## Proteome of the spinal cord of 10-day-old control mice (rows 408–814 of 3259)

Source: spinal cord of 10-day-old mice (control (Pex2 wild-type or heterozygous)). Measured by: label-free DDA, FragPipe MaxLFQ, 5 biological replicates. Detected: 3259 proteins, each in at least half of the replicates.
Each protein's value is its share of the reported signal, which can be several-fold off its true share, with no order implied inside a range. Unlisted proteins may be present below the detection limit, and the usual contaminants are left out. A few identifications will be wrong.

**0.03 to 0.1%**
• Actr2 Actin-related protein 2 [P61161]
• Actr3 Actin-related protein 3 [Q99JY9]
• Add1 Alpha-adducin [Q9QYC0]
• Adh5 Alcohol dehydrogenase class-3 [P28474]
• Aldh5a1 Succinate-semialdehyde dehydrogenase, mitochondrial [Q8BWF0]
• Amph Amphiphysin [Q7TQF7]
• Ank2 Ankyrin-2 [Q8C8R3]
• Ap2a1 AP-2 complex subunit alpha-1 [P17426]
• Apoa1 Apolipoprotein A-I [Q00623]
• Apoe Apolipoprotein E [P08226]
• Asrgl1 Isoaspartyl peptidase/L-asparaginase [Q8C0M9]
• Atp2b1 Plasma membrane calcium-transporting ATPase 1 [G5E829]
• Atp5f1d ATP synthase F(1) complex subunit delta, mitochondrial [Q9D3D9]
• Atp6v1h V-type proton ATPase subunit H [Q8BVE3]
• Cand1 Cullin-associated NEDD8-dissociated protein 1 [Q6ZQ38]
• Cdc42 Cell division control protein 42 homolog [P60766]
• Cox6b1 Cytochrome c oxidase subunit 6B1 [P56391]
• Csrp1 Cysteine and glycine-rich protein 1 [P97315]
• Dbn1 Drebrin [Q9QXS6]
• Ddx5 Probable ATP-dependent RNA helicase DDX5 [Q61656]
• Eef1d Elongation factor 1-delta [P57776]
• Eif4a2 Eukaryotic initiation factor 4A-II [P10630]
• Epb41l3 Band 4.1-like protein 3 [Q9WV92]
• Etfb Electron transfer flavoprotein subunit beta [Q9DCW4]
• Fus RNA-binding protein FUS [P56959]
• Gatd3 Glutamine amidotransferase-like class 1 domain-containing protein 3, mitochondrial [Q9D172]
• Gnaq Guanine nucleotide-binding protein G(q) subunit alpha [P21279]
• Gpd1 Glycerol-3-phosphate dehydrogenase [NAD(+)], cytoplasmic [P13707]
• Gstm5 Glutathione S-transferase Mu 5 [P48774]
• H1-5 Histone H1.5 [P43276]
• H2bc26 Histone H2B type 3-B [Q8CGP0]
• Hacd3 Very-long-chain (3R)-3-hydroxyacyl-CoA dehydratase 3 [Q8K2C9]
• Hnrnpab Heterogeneous nuclear ribonucleoprotein A/B [Q99020]
• Hnrnpc Heterogeneous nuclear ribonucleoproteins C1/C2 [Q9Z204]
• Hnrnpm Heterogeneous nuclear ribonucleoprotein M [Q9D0E1]
• Lasp1 LIM and SH3 domain protein 1 [Q61792]
• Mapre1 Microtubule-associated protein RP/EB family member 1 [Q61166]
• Matr3 Matrin-3 [Q8K310]
• Msn Moesin [P26041]
• Myh10 Myosin-10 [Q61879]
• Ncl Nucleolin [P09405]
• Ndufa12 NADH dehydrogenase [ubiquinone] 1 alpha subcomplex subunit 12 [Q7TMF3]
• Ndufa13 NADH dehydrogenase [ubiquinone] 1 alpha subcomplex subunit 13 [Q9ERS2]
• Ndufa2 NADH dehydrogenase [ubiquinone] 1 alpha subcomplex subunit 2 [Q9CQ75]
• Ndufa6 NADH dehydrogenase [ubiquinone] 1 alpha subcomplex subunit 6 [Q9CQZ5]
• Ndufa7 NADH dehydrogenase [ubiquinone] 1 alpha subcomplex subunit 7 [Q9Z1P6]
• Ndufb10 NADH dehydrogenase [ubiquinone] 1 beta subcomplex subunit 10 [Q9DCS9]
• Ndufs7 NADH dehydrogenase [ubiquinone] iron-sulfur protein 7, mitochondrial [Q9DC70]
• Nnt NAD(P) transhydrogenase, mitochondrial [Q61941]
• Npepps Puromycin-sensitive aminopeptidase [Q11011]
• Ogdh 2-oxoglutarate dehydrogenase complex component E1 [Q60597]
• Pacsin1 Protein kinase C and casein kinase substrate in neurons protein 1 [Q61644]
• Pafah1b1 Platelet-activating factor acetylhydrolase IB subunit beta [P63005]
• Palm Paralemmin-1 [Q9Z0P4]
• Pcbp2 Poly(rC)-binding protein 2 [Q61990]
• Pdia6 Protein disulfide-isomerase A6 [Q922R8]
• Pdxk Pyridoxal kinase [Q8K183]
• Pitpna Phosphatidylinositol transfer protein alpha isoform [P53810]
• Ppa1 Inorganic pyrophosphatase [Q9D819]
• Psat1 Phosphoserine aminotransferase [Q99K85]
• Psma1 Proteasome subunit alpha type-1 [Q9R1P4]
• Psma4 Proteasome subunit alpha type-4 [Q9R1P0]
• Psma6 Proteasome subunit alpha type-6 [Q9QUM9]
• Psmb1 Proteasome subunit beta type-1 [O09061]
• Psmb5 Proteasome subunit beta type-5 [O55234]
• Psmd6 26S proteasome non-ATPase regulatory subunit 6 [Q99JI4]
• Pzp Pregnancy zone protein [Q61838]
• Rala Ras-related protein Ral-A [P63321]
• Rhoa Transforming protein RhoA [Q9QUI0]
• Rpl10 Large ribosomal subunit protein uL16 [Q6ZWV3]
• Rpl15 Large ribosomal subunit protein eL15 [Q9CZM2]
• Rpl17 Large ribosomal subunit protein uL22 [Q9CPR4]
• Rpl34 Large ribosomal subunit protein eL34 [Q9D1R9]
• Rpl38 Large ribosomal subunit protein eL38 [Q9JJI8]
• Rpl5 Large ribosomal subunit protein uL18 [P47962]
• Rplp2 Large ribosomal subunit protein P2 [P99027]
• Rps10 Small ribosomal subunit protein eS10 [P63325]
• Rps24 Small ribosomal subunit protein eS24 [P62849]
• Rps5 Small ribosomal subunit protein uS7 [P97461]
• Rpsa Small ribosomal subunit protein uS2 [P14206]
• Sar1b Small COPII coat GTPase SAR1B [Q9CQC9]
• Septin5 Septin-5 [Q9Z2Q6]
• Septin6 Septin-6 [Q9R1T4]
• Slc25a12 Electrogenic aspartate/glutamate antiporter SLC25A12, mitochondrial [Q8BH59]
• Slc6a9 Sodium- and chloride-dependent glycine transporter 1 [P28571]
• Sod2 Superoxide dismutase [Mn], mitochondrial [P09671]
• Srsf1 Serine/arginine-rich splicing factor 1 [Q6PDM2]
• Srsf3 Serine/arginine-rich splicing factor 3 [P84104]
• Sv2a Synaptic vesicle glycoprotein 2A [Q9JIS5]
• Tagln3 Transgelin-3 [Q9R1Q8]
• Tpm1 Tropomyosin alpha-1 chain [P58771]
• Tst Thiosulfate sulfurtransferase [P52196]
• Tufm Elongation factor Tu, mitochondrial [Q8BFR5]
• Ube2l3 Ubiquitin-conjugating enzyme E2 L3 [P68037]
• Uqcrb Cytochrome b-c1 complex subunit 7 [Q9D855]
• Vamp2 Vesicle-associated membrane protein 2 [P63044]
• Vapa Vesicle-associated membrane protein-associated protein A [Q9WV55]
• Vat1l Synaptic vesicle membrane protein VAT-1 homolog-like [Q80TB8]
• Vps35 Vacuolar protein sorting-associated protein 35 [Q9EQH3]
• Zmym4 Zinc finger MYM-type protein 4 [A2A791]

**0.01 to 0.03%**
• Aacs Acetoacetyl-CoA synthetase [Q9D2R0]
• Aars1 Alanine--tRNA ligase, cytoplasmic [Q8BGQ7]
• Acadl Long-chain specific acyl-CoA dehydrogenase, mitochondrial [P51174]
• Aco1 Cytoplasmic aconitate hydratase [P28271]
• Acp1 Low molecular weight phosphotyrosine protein phosphatase [Q9D358]
• Acsbg1 Long-chain-fatty-acid--CoA ligase ACSBG1 [Q99PU5]
• Actn4 Alpha-actinin-4 [P57780]
• Actr1b Beta-centractin [Q8R5C5]
• Agk Acylglycerol kinase, mitochondrial [Q9ESW4]
• Ahcy Adenosylhomocysteinase [P50247]
• Ahsa1 Activator of 90 kDa heat shock protein ATPase homolog 1 [Q8BK64]
• Akr1a1 Aldo-keto reductase family 1 member A1 [Q9JII6]
• Akr1b1 Aldo-keto reductase family 1 member B1 [P45376]
• Alad Delta-aminolevulinic acid dehydratase [P10518]
• Alcam CD166 antigen [Q61490]
• Aldh2 Aldehyde dehydrogenase, mitochondrial [P47738]
• Anp32a Acidic leucine-rich nuclear phosphoprotein 32 family member A [O35381]
• Anp32b Acidic leucine-rich nuclear phosphoprotein 32 family member B [Q9EST5]
• Anxa2 Annexin A2 [P07356]
• Anxa5 Annexin A5 [P48036]
• Ap1b1 AP-1 complex subunit beta-1 [O35643]
• Ap1m1 AP-1 complex subunit mu-1 [P35585]
• Ap2a2 AP-2 complex subunit alpha-2 [P17427]
• Ap2s1 AP-2 complex subunit sigma [P62743]
• Apoo MICOS complex subunit Mic26 [Q9DCZ4]
• Arf4 ADP-ribosylation factor 4 [P61750]
• Arl6ip5 PRA1 family protein 3 [Q8R5J9]
• Arl8a ADP-ribosylation factor-like protein 8A [Q8VEH3]
• Arpc2 Actin-related protein 2/3 complex subunit 2 [Q9CVB6]
• Arpc3 Actin-related protein 2/3 complex subunit 3 [Q9JM76]
• Arpc4 Actin-related protein 2/3 complex subunit 4 [P59999]
• Atp6v1c1 V-type proton ATPase subunit C 1 [Q9Z1G3]
• Atp6v1d V-type proton ATPase subunit D [P57746]
• Atp6v1g2 V-type proton ATPase subunit G 2 [Q9WTT4]
• Atp8a1 Phospholipid-transporting ATPase IA [P70704]
• Bcan Brevican core protein [Q61361]
• Bin1 Myc box-dependent-interacting protein 1 [O08539]
• Blmh Bleomycin hydrolase [Q8R016]
• Blvrb Flavin reductase (NADPH) [Q923D2]
• Bsg Basigin [P18572]
• C1qbp Complement component 1 Q subcomponent-binding protein, mitochondrial [O35658]
• C3 Complement C3 [P01027]
• Cab39 Calcium-binding protein 39 [Q06138]
• Cadm3 Cell adhesion molecule 3 [Q99N28]
• Cadm4 Cell adhesion molecule 4 [Q8R464]
• Cadps Calcium-dependent secretion activator 1 [Q80TJ1]
• Calb2 Calretinin [Q08331]
• Camk2d Calcium/calmodulin-dependent protein kinase type II subunit delta [Q6PHZ2]
• Camk2g Calcium/calmodulin-dependent protein kinase type II subunit gamma [Q923T9]
• Caprin1 Caprin-1 [Q60865]
• Capza1 F-actin-capping protein subunit alpha-1 [P47753]
• Capzb F-actin-capping protein subunit beta [P47757]
• Cat Catalase [P24270]
• Cbr1 Carbonyl reductase [NADPH] 1 [P48758]
• Cd200 OX-2 membrane glycoprotein [O54901]
• Cdc37 Hsp90 co-chaperone Cdc37 [Q61081]
• Cdh13 Cadherin-13 [Q9WTR5]
• Cds2 Phosphatidate cytidylyltransferase 2 [Q99L43]
• Cers2 Ceramide synthase 2 [Q924Z4]
• Clic4 Chloride intracellular channel protein 4 [Q9QYB1]
• Clptm1l Lipid scramblase CLPTM1L [Q8BXA5]
• Cndp2 Cytosolic non-specific dipeptidase [Q9D1A2]
• Cnrip1 CB1 cannabinoid receptor-interacting protein 1 [Q5M8N0]
• Coro1c Coronin-1C [Q9WUM4]
• Cotl1 Coactosin-like protein [Q9CQI6]
• Cox5b Cytochrome c oxidase subunit 5B, mitochondrial [P19536]
• Cox7a2l Cytochrome c oxidase subunit 7A2-like, mitochondrial [Q61387]
• Cplx2 Complexin-2 [P84086]
• Crabp1 Cellular retinoic acid-binding protein 1 [P62965]
• Cst3 Cystatin-C [P21460]
• Ctsd Cathepsin D [P18242]
• Cul3 Cullin-3 [Q9JLV5]
• Cyb5b Cytochrome b5 type B [Q9CQX2]
• Cyb5r3 NADH-cytochrome b5 reductase 3 [Q9DCN2]
• Cyfip2 Cytoplasmic FMR1-interacting protein 2 [Q5SQX6]
• Cyp51a1 Lanosterol 14-alpha demethylase [Q8K0C4]
• Cyrib CYFIP-related Rac1 interactor B [Q921M7]
• Dars1 Aspartate--tRNA ligase, cytoplasmic [Q922B2]
• Dclk1 Serine/threonine-protein kinase DCLK1 [Q9JLM8]
• Dctn1 Dynactin subunit 1 [O08788]
• Ddah1 N(G),N(G)-dimethylarginine dimethylaminohydrolase 1 [Q9CWS0]
• Ddost Dolichyl-diphosphooligosaccharide--protein glycosyltransferase 48 kDa subunit [O54734]
• Dhx9 ATP-dependent RNA helicase A [O70133]
• Dnajb11 DnaJ homolog subfamily B member 11 [Q99KV1]
• Dnajc5 DnaJ homolog subfamily C member 5 [P60904]
• Dnm1l Dynamin-1-like protein [Q8K1M6]
• Dnm3 Dynamin-3 [Q8BZ98]
• Dpp6 A-type potassium channel modulatory protein DPP6 [Q9Z218]
• Dync1i2 Cytoplasmic dynein 1 intermediate chain 2 [O88487]
• Dync1li1 Cytoplasmic dynein 1 light intermediate chain 1 [Q8R1Q8]
• Dynll2 Dynein light chain 2, cytoplasmic [Q9D0M5]
• Echs1 Enoyl-CoA hydratase, mitochondrial [Q8BH95]
• Eif3d Eukaryotic translation initiation factor 3 subunit D [O70194]
• Eif3i Eukaryotic translation initiation factor 3 subunit I [Q9QZD9]
• Eif4h Eukaryotic translation initiation factor 4H [Q9WUK2]
• Elavl1 ELAV-like protein 1 [P70372]
• Elavl4 ELAV-like protein 4 [Q61701]
• Epb41 Protein 4.1 [P48193]
• Epb41l1 Band 4.1-like protein 1 [Q9Z2H5]
• Epdr1 Mammalian ependymin-related protein 1 [Q99M71]
• Erp29 Endoplasmic reticulum resident protein 29 [P57759]
• Etfa Electron transfer flavoprotein subunit alpha, mitochondrial [Q99LC5]
• Exoc4 Exocyst complex component 4 [O35382]
• Fabp3 Fatty acid-binding protein, heart [P11404]
• Far1 Fatty acyl-CoA reductase 1 [Q922J9]
• Fdps Farnesyl pyrophosphate synthase [Q920E5]
• Fga Fibrinogen alpha chain [E9PV24]
• Fgb Fibrinogen beta chain [Q8K0E8]
• Fgg Fibrinogen gamma chain [Q8VCM7]
• Fis1 Mitochondrial fission 1 protein [Q9CQ92]
• Fkbp2 Peptidyl-prolyl cis-trans isomerase FKBP2 [P45878]
• Fkbp3 Peptidyl-prolyl cis-trans isomerase FKBP3 [Q62446]
• Fkbp5 Peptidyl-prolyl cis-trans isomerase FKBP5 [Q64378]
• Fyn Tyrosine-protein kinase Fyn [P39688]
• Ganab Neutral alpha-glucosidase AB [Q8BHN3]
• Gars1 Glycine--tRNA ligase [Q9CZD3]
• Glo1 Lactoylglutathione lyase [Q9CPU0]
• Glod4 Glyoxalase domain-containing protein 4 [Q9CPV4]
• Glrx3 Glutaredoxin-3 [Q9CQM9]
• Gmfb Glia maturation factor beta [Q9CQI3]
• Gnai1 Guanine nucleotide-binding protein G(i) subunit alpha-1 [B2RSH2]
• Gnb2 Guanine nucleotide-binding protein G(I)/G(S)/G(T) subunit beta-2 [P62880]
• Gng12 Guanine nucleotide-binding protein G(I)/G(S)/G(O) subunit gamma-12 [Q9DAS9]
• Gpm6b Neuronal membrane glycoprotein M6-b [P35803]
• Gsk3b Glycogen synthase kinase-3 beta [Q9WV60]
• H1-0 Histone H1.0 [P10922]
• Hadha Trifunctional enzyme subunit alpha, mitochondrial [Q8BMS1]
• Hdhd2 Haloacid dehalogenase-like hydrolase domain-containing protein 2 [Q3UGR5]
• Hint1 Adenosine 5'-monophosphoramidase HINT1 [P70349]
• Hnrnpa0 Heterogeneous nuclear ribonucleoprotein A0 [Q9CX86]
• Hpcal1 Hippocalcin-like protein 1 [P62748]
• Hprt1 Hypoxanthine-guanine phosphoribosyltransferase [P00493]
• Hpx Hemopexin [Q91X72]
• Hsd17b10 3-hydroxyacyl-CoA dehydrogenase type-2 [O08756]
• Hsd17b12 Very-long-chain 3-oxoacyl-CoA reductase [O70503]
• Hsd17b4 Peroxisomal multifunctional enzyme type 2 [P51660]
• Hspa4l Heat shock 70 kDa protein 4L [P48722]
• Hsph1 Heat shock protein 105 kDa [Q61699]
• Htt Huntingtin [P42859]
• Ighg Ig gamma-2A chain C region, A allele [P01863]
• Ighg1 Ig gamma-1 chain C region secreted form [P01868]
• Ilf2 Interleukin enhancer-binding factor 2 [Q9CXY6]
• Immt MICOS complex subunit Mic60 [Q8CAQ8]
• Itpa Inosine triphosphate pyrophosphatase [Q9D892]
• Kgd4 Alpha-ketoglutarate dehydrogenase component 4 [Q9CQX8]
• Khdrbs1 KH domain-containing, RNA-binding, signal transduction-associated protein 1 [Q60749]
• Kif5b Kinesin-1 heavy chain [Q61768]
• Kpnb1 Importin subunit beta-1 [P70168]
• Kras GTPase KRas [P32883]
• L1cam Neural cell adhesion molecule L1 [P11627]
• Lamp5 Lysosome-associated membrane glycoprotein 5 [Q9D387]
• Lin7a Protein lin-7 homolog A [Q8JZS0]
• Lmnb1 Lamin-B1 [P14733]
• Macroh2a1 Core histone macro-H2A.1 [Q9QZQ8]
• Maoa Amine oxidase [flavin-containing] A [Q64133]
• Map1lc3b Microtubule-associated protein 1 light chain 3 beta [Q9CQV6]
• Map4 Microtubule-associated protein 4 [P27546]
• Mapk1 Mitogen-activated protein kinase 1 [P63085]
• Mapk3 Mitogen-activated protein kinase 3 [Q63844]
• Me1 NADP-dependent malic enzyme [P06801]
• Mpc1 Mitochondrial pyruvate carrier 1 [P63030]
• Mpc2 Mitochondrial pyruvate carrier 2 [Q9D023]
• Mtch1 Mitochondrial carrier homolog 1 [Q791T5]
• Mtch2 Mitochondrial carrier homolog 2 [Q791V5]
• Mthfd1 C-1-tetrahydrofolate synthase, cytoplasmic [Q922D8]
• Myef2 Myelin expression factor 2 [Q8C854]
• Myl12b Myosin regulatory light chain 12B [Q3THE2]
• Myo5a Unconventional myosin-Va [Q99104]
• Nap1l1 Nucleosome assembly protein 1-like 1 [P28656]
• Nap1l4 Nucleosome assembly protein 1-like 4 [Q78ZA7]
• Napb Beta-soluble NSF attachment protein [P28663]
• Ncald Neurocalcin-delta [Q91X97]
• Ncam2 Neural cell adhesion molecule 2 [O35136]
• Ncan Neurocan core protein [P55066]
• Ncdn Neurochondrin [Q9Z0E0]
• Ndrg4 Protein NDRG4 [Q8BTG7]
• Ndufa10 NADH dehydrogenase [ubiquinone] 1 alpha subcomplex subunit 10, mitochondrial [Q99LC3]
• Ndufa9 NADH dehydrogenase [ubiquinone] 1 alpha subcomplex subunit 9, mitochondrial [Q9DC69]
• Ndufb11 NADH dehydrogenase [ubiquinone] 1 beta subcomplex subunit 11, mitochondrial [O09111]
• Ndufb5 NADH dehydrogenase [ubiquinone] 1 beta subcomplex subunit 5, mitochondrial [Q9CQH3]
• Ndufb6 NADH dehydrogenase [ubiquinone] 1 beta subcomplex subunit 6 [Q3UIU2]
• Ndufb9 NADH dehydrogenase [ubiquinone] 1 beta subcomplex subunit 9 [Q9CQJ8]
• Ndufs4 NADH dehydrogenase [ubiquinone] iron-sulfur protein 4, mitochondrial [Q9CXZ1]
• Ndufv1 NADH dehydrogenase [ubiquinone] flavoprotein 1, mitochondrial [Q91YT0]
• Necap1 Adaptin ear-binding coat-associated protein 1 [Q9CR95]
• Negr1 Neuronal growth regulator 1 [Q80Z24]
• Nfasc Neurofascin [Q810U3]
• Nipsnap1 Protein NipSnap homolog 1 [O55125]
• Nipsnap2 Protein NipSnap homolog 2 [O55126]
• Nono Non-POU domain-containing octamer-binding protein [Q99K48]
• Nova1 RNA-binding protein Nova-1 [Q9JKN6]
• Nrxn3 Neurexin-3 [Q6P9K9]
• Nsfl1c NSFL1 cofactor p47 [Q9CZ44]
• Nudc Nuclear migration protein nudC [O35685]
• Nxn Nucleoredoxin [P97346]
• Ola1 Obg-like ATPase 1 [Q9CZ30]
• Otub1 Ubiquitin thioesterase OTUB1 [Q7TQI3]
• Pa2g4 Proliferation-associated protein 2G4 [P50580]
• Pacs1 Phosphofurin acidic cluster sorting protein 1 [Q8K212]
• Pak1 Serine/threonine-protein kinase PAK 1 [O88643]
• Pfkl ATP-dependent 6-phosphofructokinase, liver type [P12382]
• Pfkp ATP-dependent 6-phosphofructokinase, platelet type [Q9WUA3]
• Pgd 6-phosphogluconate dehydrogenase, decarboxylating [Q9DCD0]
• Pgm1 Phosphoglucomutase-1 [Q9D0F9]
• Pgrmc1 Membrane-associated progesterone receptor component 1 [O55022]
• Pgs1 CDP-diacylglycerol--glycerol-3-phosphate 3-phosphatidyltransferase, mitochondrial [Q8BHF7]
• Phb1 Prohibitin 1 [P67778]
• Pin1 Peptidyl-prolyl cis-trans isomerase NIMA-interacting 1 [Q9QUR7]
• Ppp1ca Serine/threonine-protein phosphatase PP1-alpha catalytic subunit [P62137]
• Prdx3 Thioredoxin-dependent peroxide reductase, mitochondrial [P20108]
• Prep Prolyl endopeptidase [Q9QUR6]
• Prkaca cAMP-dependent protein kinase catalytic subunit alpha [P05132]
• Prph Peripherin [P15331]
• Psip1 PC4 and SFRS1-interacting protein [Q99JF8]
• Psma2 Proteasome subunit alpha type-2 [P49722]
• Psma3 Proteasome subunit alpha type-3 [O70435]
• Psma5 Proteasome subunit alpha type-5 [Q9Z2U1]
• Psmb3 Proteasome subunit beta type-3 [Q9R1P1]
• Psmb6 Proteasome subunit beta type-6 [Q60692]
• Psmb7 Proteasome subunit beta type-7 [P70195]
• Psmc1 26S proteasome regulatory subunit 4 [P62192]
• Psmc2 26S proteasome regulatory subunit 7 [P46471]
• Psmc3 26S proteasome regulatory subunit 6A [O88685]
• Psmc5 26S proteasome regulatory subunit 8 [P62196]
• Psmc6 26S proteasome regulatory subunit 10B [P62334]
• Psmd1 26S proteasome non-ATPase regulatory subunit 1 [Q3TXS7]
• Psmd12 26S proteasome non-ATPase regulatory subunit 12 [Q9D8W5]
• Psmd2 26S proteasome non-ATPase regulatory subunit 2 [Q8VDM4]
• Psmd3 26S proteasome non-ATPase regulatory subunit 3 [P14685]
• Psmd4 26S proteasome non-ATPase regulatory subunit 4 [O35226]
• Purb Transcriptional regulator protein Pur-beta [O35295]
• Pygm Glycogen phosphorylase, muscle form [Q9WUB3]
• Qdpr Dihydropteridine reductase [Q8BVI4]
• Qki KH domain-containing RNA-binding protein QKI [Q9QYS9]
• Rab10 Ras-related protein Rab-10 [P61027]
• Rab18 Ras-related protein Rab-18 [P35293]
• Rab4a Ras-related protein Rab-4A [P56371]
• Rab5a Ras-related protein Rab-5A [Q9CQD1]
• Rab6a Ras-related protein Rab-6A [P35279]
• Rabl6 Rab-like protein 6 [Q5U3K5]
• Rad23b UV excision repair protein RAD23 homolog B [P54728]
• Ranbp1 Ran-specific GTPase-activating protein [P34022]
• Rbm39 RNA-binding protein 39 [Q8VH51]
• Rhob Rho-related GTP-binding protein RhoB [P62746]
• Rph3a Rabphilin-3A [P47708]
• Rpl18a Large ribosomal subunit protein eL20 [P62717]
• Rpl28 Large ribosomal subunit protein eL28 [P41105]
• Rpl30 Large ribosomal subunit protein eL30 [P62889]
• Rpl35a Large ribosomal subunit protein eL33 [O55142]
• Rpn1 Dolichyl-diphosphooligosaccharide--protein glycosyltransferase subunit 1 [Q91YQ5]
• Rpn2 Dolichyl-diphosphooligosaccharide--protein glycosyltransferase subunit 2 [Q9DBG6]
• Rps11 Small ribosomal subunit protein uS17 [P62281]
• Rps17 Small ribosomal subunit protein eS17 [P63276]
• Rps21 Small ribosomal subunit protein eS21 [Q9CQR2]
• Rufy3 Protein RUFY3 [Q9D394]
• Sars1 Serine--tRNA ligase, cytoplasmic [P26638]
• Scamp1 Secretory carrier-associated membrane protein 1 [Q8K021]
• Scrn1 Secernin-1 [Q9CZC8]
• Sdhc Succinate dehydrogenase cytochrome b560 subunit, mitochondrial [Q9CZB0]
• Septin2 Septin-2 [P42208]
• Septin3 Neuronal-specific septin-3 [Q9Z1S5]
• Septin8 Septin-8 [Q8CHH9]
• Serbp1 SERPINE1 mRNA-binding protein 1 [Q9CY58]
• Serpina1a Alpha-1-antitrypsin 1-1 [P07758]
• Serpinh1 Serpin H1 [P19324]
• Set Protein SET [Q9EQU5]
• Sfxn3 Sideroflexin-3 [Q91V61]
• Sfxn5 Sideroflexin-5 [Q925N0]
• Sh3gl1 Endophilin-A2 [Q62419]
• Slc12a9 Solute carrier family 12 member 9 [Q99MR3]
• Slc17a6 Vesicular glutamate transporter 2 [Q8BLE7]
• Slc25a1 Tricarboxylate transport protein, mitochondrial [Q8JZU2]
• Slc25a22 Mitochondrial glutamate carrier 1 [Q9D6M3]
• Slc2a3 Solute carrier family 2, facilitated glucose transporter member 3 [P32037]
• Slc32a1 Vesicular inhibitory amino acid transporter [O35633]
• Slc4a1 Band 3 anion transport protein [P04919]
• Snap47 Synaptosomal-associated protein 47 [Q8R570]
• Sncg Gamma-synuclein [Q9Z0F7]
• Snd1 Staphylococcal nuclease domain-containing protein 1 [Q78PY7]
• Snrpd3 Small nuclear ribonucleoprotein Sm D3 [P62320]
• Srm Spermidine synthase [Q64674]
• Srsf2 Serine/arginine-rich splicing factor 2 [Q62093]
• Srsf5 Serine/arginine-rich splicing factor 5 [O35326]
• Srsf7 Serine/arginine-rich splicing factor 7 [Q8BL97]
• Strap Serine-threonine kinase receptor-associated protein [Q9Z1Z2]
• Stx12 Syntaxin-12 [Q9ER00]
• Syncrip Heterogeneous nuclear ribonucleoprotein Q [Q7TMK9]
• Syngr1 Synaptogyrin-1 [O55100]
• Tardbp TAR DNA-binding protein 43 [Q921F2]
• Tecr Very-long-chain enoyl-CoA reductase [Q9CY27]
• Tln2 Talin-2 [Q71LX4]
• Tmed10 Transmembrane emp24 domain-containing protein 10 [Q9D1D4]
• Tmx4 Thioredoxin-related transmembrane protein 4 [Q8C0L0]
• Tnr Tenascin-R [Q8BYI9]
• Tomm70 Mitochondrial import receptor subunit TOM70 [Q9CZW5]
• Tpm3 Tropomyosin alpha-3 chain [P21107]
• Ttr Transthyretin [P07309]
• Txnl1 Thioredoxin-like protein 1 [Q8CDN6]
• Ube2d3 Ubiquitin-conjugating enzyme E2 D3 [P61079]
• Ube2m NEDD8-conjugating enzyme Ubc12 [P61082]
• Ubfd1 Ubiquitin domain-containing protein UBFD1 [Q78JW9]
• Ugp2 UTP--glucose-1-phosphate uridylyltransferase [Q91ZJ5]
• Usp5 Ubiquitin carboxyl-terminal hydrolase 5 [P56399]
• Vamp1 Vesicle-associated membrane protein 1 [Q62442]
• Vapb Vesicle-associated membrane protein-associated protein B [Q9QY76]
• Wars1 Tryptophan--tRNA ligase, cytoplasmic [P32921]
• Ybx1 Y-box-binding protein 1 [P62960]